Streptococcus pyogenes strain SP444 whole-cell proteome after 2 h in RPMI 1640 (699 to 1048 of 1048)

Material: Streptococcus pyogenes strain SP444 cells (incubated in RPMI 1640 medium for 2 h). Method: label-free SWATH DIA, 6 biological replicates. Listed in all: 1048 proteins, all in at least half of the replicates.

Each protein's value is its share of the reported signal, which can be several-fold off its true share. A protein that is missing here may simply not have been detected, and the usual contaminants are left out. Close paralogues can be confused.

id,protein_name,amount (ppm)
WP_011528469.1,transporter substrate-binding domain-containing protein,48
WP_011528666.1,GntR family transcriptional regulator,48
WP_079891239.1,ABC transporter permease/substrate-binding protein,47
WP_011528733.1,LytR family transcriptional regulator,47
aroC,Chorismate synthase,47
WP_002984836.1,response regulator transcription factor,47
WP_011528362.1,glycosyltransferase family 4 protein,46
WP_021299406.1,zinc-dependent alcohol dehydrogenase family protein,46
WP_011528702.1,4-alpha-glucanotransferase,46
WP_010922691.1,D-tyrosyl-tRNA(Tyr) deacylase,46
WP_002983649.1,guanylate kinase,45
WP_011528417.1,HD domain-containing protein,45
WP_002982171.1,arginine repressor,45
WP_011528626.1,CYTH domain-containing protein,45
WP_002989129.1,DUF2140 family protein,45
WP_002982821.1,bifunctional hydroxymethylpyrimidine kinase/phosphomethylpyrimidine kinase,44
WP_009880629.1,TlyA family RNA methyltransferase,44
WP_044555100.1,pullulanase,44
WP_011529041.1,DUF3013 family protein,44
WP_011528404.1,U32 family peptidase,44
WP_002990987.1,acylphosphatase,44
WP_002986431.1,V-type ATP synthase subunit E,44
WP_011529002.1,tagatose-6-phosphate kinase,44
WP_002983889.1,amino acid ABC transporter ATP-binding protein,44
WP_002983746.1,3-deoxy-7-phosphoheptulonate synthase,44
WP_011017476.1,DUF969 domain-containing protein,44
WP_011528190.1,NAD glycohydrolase inhibitor,44
WP_002992583.1,LacI family transcriptional regulator,43
WP_011528185.1,hypothetical protein,43
WP_002985951.1,DUF177 domain-containing protein,43
WP_002983887.1,amino acid ABC transporter permease,43
WP_010922049.1,ABC transporter permease,43
WP_002990295.1,metal-sulfur cluster assembly factor,42
WP_011018264.1,replication-associated recombination protein A,42
WP_146707963.1,alpha/beta hydrolase,42
WP_060388493.1,LPXTG cell wall anchor domain-containing protein,42
WP_002986504.1,deoxynucleoside kinase,41
WP_011018337.1,energy-coupling factor transporter ATPase,41
WP_011528999.1,6-phospho-beta-galactosidase,41
WP_021299011.1,DNA primase,41
WP_021299109.1,Gfo/Idh/MocA family oxidoreductase,40
WP_002988647.1,tRNA (adenosine(37)-N6)-threonylcarbamoyltransferase complex ATPase subunit type 1 TsaE,40
WP_011528467.1,ATP-dependent nuclease subunit B,40
WP_011528129.1,transcription-repair coupling factor,40
WP_002989114.1,bifunctional methylenetetrahydrofolate dehydrogenase/methenyltetrahydrofolate cyclohydrolase,39
WP_011528955.1,3'-5' exonuclease,39
WP_021299312.1,fibronectin/fibrinogen-binding protein,39
WP_002985142.1,class I SAM-dependent rRNA methyltransferase,39
WP_011528855.1,sensor histidine kinase,38
WP_011528576.1,esterase family protein,38
WP_002984829.1,excinuclease ABC subunit UvrC,38
WP_021299319.1,glucosamine-6-phosphate deaminase,38
WP_042769789.1,hypothetical protein,37
WP_011528956.1,NAD(P)/FAD-dependent oxidoreductase,37
WP_011018160.1,D-alanyl-D-alanine carboxypeptidase family protein,37
WP_011528875.1,ABC transporter ATP-binding protein,37
WP_002985011.1,DUF1149 family protein,37
WP_146707964.1,SGNH/GDSL hydrolase family protein,37
WP_002986109.1,DNA repair protein RadA,37
WP_002983741.1,cupin domain-containing protein,37
WP_011017748.1,hypothetical protein,36
WP_011528516.1,dihydrofolate reductase,36
WP_010922187.1,rhodanese-related sulfurtransferase,36
WP_011528870.1,16S rRNA (cytosine(1402)-N(4))-methyltransferase RsmH,36
WP_002990904.1,16S rRNA (cytidine(1402)-2'-O)-methyltransferase,36
WP_011528405.1,aminoacyl-tRNA deacylase,36
WP_011528686.1,FtsX-like permease family protein,36
WP_011528455.1,ABC transporter permease,35
WP_011529052.1,ABC transporter ATP-binding protein,35
WP_011528354.1,DNA-formamidopyrimidine glycosylase,35
WP_002984636.1,hypothetical protein,35
WP_002982615.1,MarR family transcriptional regulator,35
WP_002984641.1,sortase,34
WP_003061308.1,ABC transporter ATP-binding protein,34
citD,Citrate lyase acyl carrier protein,34
WP_002992549.1,nucleoside deaminase,34
WP_011184867.1,Cof-type HAD-IIB family hydrolase,33
WP_002984963.1,"hydroxymethylglutaryl-CoA reductase, degradative",33
WP_002991426.1,energy-coupling factor transporter transmembrane protein EcfT,33
WP_002990114.1,cystathionine beta-lyase,33
WP_009880865.1,fructose-6-phosphate aldolase,33
WP_010922125.1,neutral zinc metallopeptidase,32
WP_021299270.1,threonylcarbamoyl-AMP synthase,32
WP_009880325.1,phosphoribosylaminoimidazolesuccinocarboxamide synthase,32
WP_011529010.1,hypothetical protein,32
WP_011055088.1,membrane protein,32
WP_021299403.1,bifunctional folylpolyglutamate synthase/dihydrofolate synthase,32
WP_021299356.1,adaptor protein MecA,32
M28_Spy0301,Putative tRNA (cytidine(34)-2'-O)-methyltransferase,31
WP_011528443.1,chorismate mutase,31
WP_011529135.1,DUF4097 domain-containing protein,31
WP_009880645.1,replicative DNA helicase,31
WP_121158073.1,NAD(P)H-dependent oxidoreductase,31
WP_011528331.1,LysM peptidoglycan-binding domain-containing protein,31
WP_002988151.1,alpha/beta hydrolase,31
WP_021299191.1,UDP-N-acetylmuramoyl-L-alanyl-D-glutamate--L-lysine ligase,31
WP_011528830.1,type I-C CRISPR-associated protein Cas8c/Csd1,31
WP_002984932.1,arsenate reductase (glutaredoxin),31
WP_002984655.1,nucleoid-associated protein,30
WP_002985324.1,,30
WP_011529152.1,ParB/RepB/Spo0J family partition protein,30
WP_021299410.1,D-alanyl-D-alanine carboxypeptidase,30
WP_021299321.1,type I-C CRISPR-associated protein Cas7/Csd2,30
WP_011529065.1,LPXTG cell wall anchor domain-containing protein,29
WP_011528535.1,single-stranded-DNA-specific exonuclease RecJ,29
WP_011528859.1,acetyl-CoA C-acetyltransferase,29
WP_002985759.1,peptide-methionine (S)-S-oxide reductase MsrA,29
WP_002985894.1,segregation/condensation protein B,29
WP_021299452.1,phosphoribosylamine--glycine ligase,29
WP_002989829.1,cysteine desulfurase,29
WP_002983821.1,pantetheine-phosphate adenylyltransferase,29
WP_011528267.1,16S rRNA (guanine(527)-N(7))-methyltransferase RsmG,28
WP_011528430.1,pyridoxal phosphate-dependent aminotransferase,28
WP_011528219.1,dUTP diphosphatase,28
WP_011017629.1,glycosyltransferase,28
WP_011529042.1,amidase,27
WP_011528598.1,tRNA uridine-5-carboxymethylaminomethyl(34) synthesis GTPase MnmE,27
WP_042769884.1,phosphoenolpyruvate carboxylase,27
WP_011888658.1,amino acid ABC transporter permease,27
WP_002985266.1,ABC transporter permease,26
WP_060388523.1,cation diffusion facilitator family transporter,26
WP_009880440.1,cardiolipin synthase,26
WP_002985686.1,lactoylglutathione lyase,26
WP_011529093.1,peroxide stress protein YaaA,26
WP_002983373.1,hypothetical protein,26
WP_080472330.1,glycoside hydrolase family 125 protein,26
WP_011529069.1,glycyl radical protein,26
WP_010922583.1,ABC transporter permease,25
WP_011528484.1,YlbF/YmcA family competence regulator,25
WP_011528812.1,cell division protein FtsQ/DivIB,25
WP_002988493.1,hypothetical protein,25
WP_002982312.1,CtsR family transcriptional regulator,25
WP_010922383.1,sugar ABC transporter permease,24
WP_011017927.1,GAF domain-containing protein,24
WP_011017769.1,DUF1836 domain-containing protein,24
WP_011184722.1,UDP-N-acetylmuramoyl-tripeptide--D-alanyl-D-alanine ligase,24
WP_002985996.1,YqeG family HAD IIIA-type phosphatase,24
WP_011184446.1,DnaD domain-containing protein,24
WP_011284950.1,polyprenyl synthetase family protein,24
WP_136307842.1,M protein trans-acting positive regulator,23
WP_011528403.1,U32 family peptidase,23
WP_011528948.1,ATP-dependent RecD-like DNA helicase,23
WP_011528379.1,methionine adenosyltransferase,23
WP_002986328.1,peroxide-responsive transcriptional repressor PerR,23
WP_002988504.1,LacI family transcriptional regulator,23
lgt,Phosphatidylglycerol--prolipoprotein diacylglyceryl transferase,22
WP_002990485.1,DNA-binding protein WhiA,22
WP_021299169.1,LysR family transcriptional regulator,22
WP_002985964.1,serine/threonine transporter SstT,22
WP_011529066.1,VWA domain-containing protein,22
WP_002987858.1,V-type ATP synthase subunit I,22
WP_002989220.1,helix-turn-helix transcriptional regulator,22
WP_002990451.1,DUF1694 domain-containing protein,22
WP_011284617.1,HAD family hydrolase,21
WP_011528422.1,glucuronyl hydrolase,21
WP_011528775.1,cadmium-translocating P-type ATPase,21
WP_002987727.1,low molecular weight phosphotyrosine protein phosphatase,21
WP_011528847.1,sensor histidine kinase,21
WP_002983792.1,arginine repressor,21
WP_002983488.1,YlxQ-related RNA-binding protein,21
WP_011528908.1,N-acetylmuramidase,21
WP_002990222.1,tRNA (guanosine(37)-N1)-methyltransferase TrmD,21
WP_011184452.1,peptide ABC transporter substrate-binding protein,21
srtF,Lantibiotic transport ATP-binding protein SrtF,20
WP_002988559.1,cysteine hydrolase,20
WP_002983310.1,heat-inducible transcriptional repressor HrcA,20
WP_011528358.1,SsrA-binding protein SmpB,20
WP_060388514.1,polysaccharide lyase 8 family protein,20
WP_011528499.1,NAD(P)/FAD-dependent oxidoreductase,19
WP_011106730.1,rRNA pseudouridine synthase,19
WP_021299014.1,helicase-exonuclease AddAB subunit AddA,19
WP_011017949.1,DNA polymerase III subunit delta,19
WP_021299221.1,DUF3114 domain-containing protein,19
WP_011528459.1,F0F1 ATP synthase subunit delta,19
WP_011528477.1,glycosyltransferase family 2 protein,19
WP_011185104.1,CDP-diacylglycerol--glycerol-3-phosphate 3-phosphatidyltransferase,19
WP_002984743.1,ABC transporter permease,19
WP_002986004.1,ABC transporter permease,18
WP_011528479.1,DUF2142 domain-containing protein,18
WP_011017403.1,RNA methyltransferase,18
WP_021299096.1,YhgE/Pip domain-containing protein,18
WP_002988856.1,Na/Pi cotransporter family protein,18
WP_010922438.1,tRNA1(Val) (adenine(37)-N6)-methyltransferase,18
WP_011528511.1,peptide deformylase,18
WP_002995120.1,arsenate reductase family protein,17
WP_011528269.1,primosomal protein DnaI,17
WP_011528251.1,SUF system NifU family Fe-S cluster assembly protein,17
WP_042769861.1,redoxin NrdH,17
WP_011528680.1,23S rRNA methyltransferase,17
WP_002991154.1,ribosome small subunit-dependent GTPase A,17
WP_004218945.1,uracil transporter,16
WP_011054528.1,HAMP domain-containing histidine kinase,16
WP_011528856.1,16S rRNA (cytosine(967)-C(5))-methyltransferase RsmB,16
WP_021299036.1,aminopeptidase P family protein,16
WP_010922338.1,ABC-F family ATP-binding cassette domain-containing protein,16
WP_021299126.1,formate--tetrahydrofolate ligase,16
WP_004218736.1,amidophosphoribosyltransferase,16
WP_011528685.1,aromatic acid exporter family protein,16
WP_011528683.1,bifunctional riboflavin kinase/FAD synthetase,15
WP_002984487.1,restriction endonuclease subunit S,15
WP_079891260.1,ribosome maturation factor RimP,15
WP_060388540.1,LPXTG cell wall anchor domain-containing protein,15
WP_011528252.1,D-alanyl-D-alanine carboxypeptidase,15
WP_079891233.1,type II toxin-antitoxin system RelB/DinJ family antitoxin,15
WP_010922385.1,maltodextrose utilization protein MalA,14
WP_002984904.1,hypothetical protein,14
WP_002984972.1,diphosphomevalonate decarboxylase,14
WP_060388495.1,IS1182 family transposase,14
WP_002985327.1,streptococcal pyrogenic exotoxin SpeC,14
WP_002993834.1,V-type ATP synthase subunit K,14
WP_079891255.1,CCA tRNA nucleotidyltransferase,14
WP_002992788.1,23S rRNA (adenine(2503)-C(2))-methyltransferase RlmN,14
WP_002982269.1,formimidoylglutamase,14
WP_011528825.1,response regulator,13
WP_011018167.1,ATP-dependent DNA helicase RecG,13
WP_002983750.1,DUF1912 family protein,13
WP_021299130.1,S4 domain-containing protein YaaA,13
WP_011017592.1,DUF1366 domain-containing protein,13
WP_011528695.1,alkylphosphonate utilization protein,13
WP_023605338.1,DeoR/GlpR transcriptional regulator,13
WP_011528674.1,lipoate--protein ligase family protein,13
WP_002982458.1,ABC transporter ATP-binding protein,13
WP_011528158.1,HIT family protein,13
WP_002990434.1,streptolysin associated protein SagD,13
WP_002985463.1,HAD family phosphatase,13
WP_011528537.1,FAD-binding oxidoreductase,13
WP_011528916.1,asparaginase,12
WP_011528664.1,helix-turn-helix transcriptional regulator,12
WP_002983735.1,shikimate dehydrogenase,12
WP_002995825.1,site-specific tyrosine recombinase XerD,12
WP_002989837.1,AI-2E family transporter,12
WP_002985902.1,metallophosphoesterase,12
WP_011528534.1,tRNA (adenosine(37)-N6)-dimethylallyltransferase MiaA,12
WP_003052230.1,glutamate 5-kinase,12
WP_002982760.1,PTS lactose/cellobiose transporter subunit IIA,12
WP_002983693.1,DUF402 domain-containing protein,12
WP_011528182.1,V-type ATP synthase subunit C,12
WP_021299248.1,alpha-glycosidase,12
WP_023612339.1,HAD-IA family hydrolase,12
WP_011528222.1,response regulator transcription factor,11
WP_029713994.1,hypothetical protein,11
WP_146707965.1,glycoside hydrolase family 1 protein,11
WP_002983360.1,PTS mannose/fructose/sorbose transporter subunit IIC,11
WP_002986450.1,transcriptional regulator,11
WP_002983939.1,recombination protein RecR,11
WP_011017679.1,thymidylate synthase,11
WP_002989835.1,gamma-glutamyl-gamma-aminobutyrate hydrolase family protein,11
WP_011529053.1,ABC transporter ATP-binding protein,11
WP_002983199.1,holo-ACP synthase,11
WP_011017469.1,dephospho-CoA kinase,10
WP_010921879.1,MurR/RpiR family transcriptional regulator,10
WP_021299075.1,S-ribosylhomocysteine lyase,10
WP_021299457.1,glutathione peroxidase,10
WP_011528232.1,ROK family protein,9.8
WP_002989010.1,class I SAM-dependent methyltransferase,9.8
WP_002982104.1,PadR family transcriptional regulator,9.7
WP_011528271.1,DEAD/DEAH box helicase,9.6
WP_021299377.1,metal ABC transporter ATP-binding protein,9.6
WP_011017413.1,phosphatase PAP2 family protein,9.6
WP_011528407.1,glycosyl hydrolase 25 family protein,9.5
WP_002984838.1,sensor histidine kinase,9.5
WP_011528176.1,class C sortase,9.4
WP_044555081.1,glycoside hydrolase family 1 protein,9.4
WP_011528671.1,NAD-dependent deacetylase,9.4
WP_011018290.1,RluA family pseudouridine synthase,9.3
WP_011529134.1,CoA pyrophosphatase,9.3
WP_011528728.1,MFS transporter,9.2
WP_021299052.1,BglG family transcription antiterminator,8.6
WP_021299478.1,PTS sugar transporter subunit IIA,8.6
WP_011528452.1,streptolysin associated protein SagC,8.3
WP_002991019.1,replication initiation and membrane attachment protein,8.2
WP_011529026.1,preprotein translocase subunit YajC,8.1
WP_002990653.1,UDP-glucose/GDP-mannose dehydrogenase family protein,8
WP_042769810.1,pyruvate formate lyase-activating protein,7.8
WP_011528130.1,serine hydrolase,7.8
WP_011528291.1,DNA polymerase III subunit delta',7.8
WP_002992110.1,glycyl-radical enzyme activating protein,7.7
WP_011528207.1,DUF975 family protein,7.7
WP_042769841.1,N-acetylmuramidase,7.7
WP_021299363.1,phosphomevalonate kinase,7.6
WP_011528175.1,cell wall anchor,7.6
WP_002984974.1,mevalonate kinase,7.6
WP_002984985.1,response regulator transcription factor,7.6
WP_021299069.1,membrane protein,7.4
WP_002986068.1,ribonuclease M5,7.4
WP_002984924.1,LysR family transcriptional regulator,7.3
WP_011528800.1,LPXTG cell wall anchor domain-containing protein,7.2
WP_011529079.1,urocanate hydratase,7.2
WP_002986679.1,Holliday junction branch migration DNA helicase RuvB,7.1
WP_021299090.1,DUF1533 domain-containing protein,7
WP_021299465.1,sugar kinase,6.9
WP_002990670.1,ribonuclease III,6.7
WP_011529080.1,glutamate formimidoyltransferase,6.6
WP_002982243.1,trehalose operon repressor,6.6
WP_011054158.1,epoxyqueuosine reductase QueH,6.6
WP_002986440.1,hypothetical protein,6.6
WP_011528758.1,DUF3169 family protein,6.4
WP_002988077.1,type II toxin-antitoxin system RelE/ParE family toxin,6.4
WP_011528320.1,3-oxoacyl-ACP reductase,6.3
WP_002985757.1,YozE family protein,6.2
WP_021299291.1,class I SAM-dependent methyltransferase,6.2
WP_002982359.1,sugar-binding transcriptional regulator,6.1
WP_021299063.1,CopY/TcrY family copper transport repressor,5.9
WP_002990656.1,glycosyltransferase,5.9
WP_011054993.1,restriction endonuclease subunit S,5.9
WP_011528649.1,DNA-binding protein,5.6
WP_002990955.1,SAM-dependent methyltransferase,5.6
WP_011528959.1,GntR family transcriptional regulator,5.6
WP_011529039.1,16S rRNA (uracil(1498)-N(3))-methyltransferase,5.5
WP_002981964.1,23S rRNA (pseudouridine(1915)-N(3))-methyltransferase RlmH,5.4
WP_002995500.1,diaminopimelate epimerase,5.3
WP_002984499.1,inositol monophosphatase family protein,5.2
WP_002993949.1,HAMP domain-containing histidine kinase,5.2
WP_011018329.1,DUF1700 domain-containing protein,5
WP_011529150.1,YfhO family protein,4.9
WP_002982833.1,mechanosensitive ion channel family protein,4.7
WP_021299429.1,class I SAM-dependent methyltransferase,4.7
WP_002982339.1,RidA family protein,4.6
WP_002982011.1,YitT family protein,4.5
WP_010921819.1,acetyl-CoA C-acetyltransferase,4.5
WP_011528673.1,NADH-dependent flavin oxidoreductase,4.4
WP_002990711.1,glycosyltransferase family 2 protein,4.4
WP_011529144.1,insulinase family protein,4.3
WP_011528810.1,RNA-binding protein,4.3
WP_002986719.1,DNA repair protein RecO,4.2
WP_079891240.1,oxaloacetate decarboxylase subunit alpha,4.1
WP_011528371.1,aquaporin family protein,4.1
WP_002990953.1,HlyC/CorC family transporter,3.9
WP_011529143.1,insulinase family protein,3.9
WP_002983865.1,YggS family pyridoxal phosphate-dependent enzyme,3.8
WP_002985449.1,MBL fold metallo-hydrolase,3.7
WP_003061805.1,amino acid ABC transporter permease,3.6
WP_011528594.1,extracellular solute-binding protein,3.1
WP_011528429.1,bifunctional DnaQ family exonuclease/ATP-dependent helicase,3.1
WP_011528652.1,pyruvate carboxylase subunit B,3.1
WP_002985833.1,hypothetical protein,3
WP_002984106.1,shikimate kinase,3
WP_002984095.1,GNAT family N-acetyltransferase,2.9
WP_011054374.1,GTP pyrophosphokinase family protein,2.8
WP_011528735.1,YihY/virulence factor BrkB family protein,2.7
WP_002985912.1,HD domain-containing protein,2.6
WP_011528636.1,lysozyme family protein,2.5
WP_002983622.1,Holliday junction resolvase RecU,2.5
WP_011528705.1,sugar ABC transporter permease,2.3
WP_012561077.1,bacteriocin immunity protein,2.1
WP_021299072.1,ABC transporter ATP-binding protein,2
WP_063815425.1,YSIRK-type signal peptide-containing protein,1.8
WP_003057661.1,biotin/lipoyl-binding protein,1.8
WP_011528206.1,CoA-binding protein,1.7
WP_011054506.1,triphosphoribosyl-dephospho-CoA synthase CitG,0.79